Title: Cdr2, Cerebellar degeneration-related protein 2 in Rattus norvegicus [A0A8I6GL37]

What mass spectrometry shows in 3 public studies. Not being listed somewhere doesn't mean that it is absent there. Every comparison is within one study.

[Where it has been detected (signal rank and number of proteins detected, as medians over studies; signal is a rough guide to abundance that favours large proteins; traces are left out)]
- spinal cord — no. 3600 of 7100 (1 study)
- cultured neuronal cells — no. 3900 of 6300 (1 study)
- bone marrow mesenchymal stromal cells — no. 5100 of 7300 (1 study)